APS1 (Glucose-1-phosphate adenylyltransferase small subunit, chloroplastic), Arabidopsis thaliana

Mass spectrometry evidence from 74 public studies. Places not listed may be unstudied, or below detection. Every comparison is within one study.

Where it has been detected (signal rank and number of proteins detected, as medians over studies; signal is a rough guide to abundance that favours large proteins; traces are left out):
seedling (Arabidopsis thaliana with Actinacidiphila cocklensis)  #140 of 2400 (1 study)
seedling (Arabidopsis thaliana with Actinacidiphila bryophytorum)  #150 of 2400 (1 study)
leaf epidermis  #210 of 3700 (1 study)
leaf epidermis (Arabidopsis thaliana with Fusarium graminearum)  #220 of 3600 (1 study)
leaf  #180 of 2100 (17 studies, middle half 140 to 240)
whole plant  #270 of 4600 (5 studies, 240 to 910)
seedling  #270 of 3800 (18 studies, middle half 170 to 520)
rosette  #300 of 2500 (5 studies, 180 to 440)
shoot  #410 of 4400 (5 studies, 190 to 510)
embryo  #330 of 1900 (1 study)
cultured cells  #460 of 3500 (3 studies, 200 to 490)
seed  #610 of 4400 (2 studies, 600 to 620)
cell suspension culture  #760 of 4800 (1 study)
dry seed  #970 of 2800 (1 study)
root  #1500 of 5700 (6 studies, 430 to 4600)
mature pollen  #1700 of 3700 (1 study)

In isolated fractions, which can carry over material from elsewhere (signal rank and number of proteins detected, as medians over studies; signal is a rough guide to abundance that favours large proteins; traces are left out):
leaf, ammonium sulfate fraction  #49 of 1300 (1 study)
leaf, apoplastic fluid  #110 of 1300 (1 study)
leaf, chloroplasts  #110 of 1400 (1 study)
cotyledon, soluble fraction  #220 of 1800 (1 study)
cell suspension culture, soluble fraction  #400 of 6000 (1 study)
hypocotyl, cytosol  #380 of 2900 (1 study)
leaf nuclei, nuclear extract  #280 of 1600 (1 study)
leaf, cell wall  #360 of 2300 (1 study)
leaf apoplast, apoplastic fluid (Arabidopsis thaliana with Albugo candida)  #360 of 2000 (1 study)
seed, monosomes  #680 of 6300 (1 study)
leaf apoplast, apoplastic fluid  #380 of 1800 (1 study)
leaf apoplast, apoplastic fluid (Arabidopsis thaliana with Albugo laibachii)  #440 of 2000 (1 study)
cultured cells, clathrin-coated vesicles  #610 of 3400 (1 study)
leaf, thylakoid membranes  #500 of 2000 (1 study)
seed, polysomes  #820 of 5300 (1 study)
leaf, membranes  #630 of 2600 (1 study)

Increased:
seeds of Arabidopsis thaliana Col-0; 26 h vs 6 h after imbibition: 3.7x (n=3)
seeds of Arabidopsis thaliana Col-0; 48 h vs 26 h after imbibition: 2.2x (n=3)
seedlings of Arabidopsis thaliana Col-0; clpc1 mutant vs wild type: 1.6x (n=3)
seedlings of Arabidopsis thaliana Col-0; gun1-101 clpc1 double mutant (20 days) vs wild type (11 days): 1.5x (n=3)
whole seedlings of Arabidopsis thaliana Col-0 grown 3 days in the dark; 72 h white light vs 0 h (etiolated): 3.7x (n=3)
whole seedlings of Arabidopsis thaliana Col-0 grown 3 days in the dark; 96 h white light vs 0 h (etiolated): 4x (n=3)

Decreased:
leaves of 28-day-old Arabidopsis thaliana plants; pNHP1 line vs wild type: 1.5x (n=3)
leaves of 28-day-old Arabidopsis thaliana plants; pNHP2 line vs wild type: 1.5x (n=3)
roots of 21-day-old Arabidopsis thaliana Col-0 seedlings; 150 mM NaCl (24 h) vs control medium: 2.5x (n=3)
seeds of Arabidopsis thaliana accession Cvi-0; imbibed (48 h) vs after-ripened seeds, monosomal fraction: 4.3x (n=3)
seeds of Arabidopsis thaliana accession Cvi-0 vs seeds of Arabidopsis thaliana accession Col-0; Cvi-0 vs Col-0, imbibed seeds, monosomal fraction: 2.2x (n=3)
seeds of Arabidopsis thaliana accession Cvi-0 vs seeds of Arabidopsis thaliana accession Col-0; Cvi-0 vs Col-0, imbibed seeds, polysomal fraction: 2.7x (n=3)
3-day-old Arabidopsis thaliana seedlings; bpg2 mutant with heterozygous uS10c deletion vs wild type: 1.7x (n=3)
Arabidopsis thaliana Col-0 plants; carbon starvation vs control with carbon: 2.3x (n=4)
Arabidopsis thaliana plants; carbon starvation vs control with carbon, in atg7 knockout: 3.4x (n=4)

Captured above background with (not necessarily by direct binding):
anti-GFP pull-downs from three-week-old Arabidopsis thaliana plants; SWP73B-YFP pull-down vs YFP-only control: 2.6x (n=6)
anti-GFP pull-downs from three-week-old Arabidopsis thaliana plants; SWP73A-YFP pull-down vs YFP-only control: 4.9x (n=6)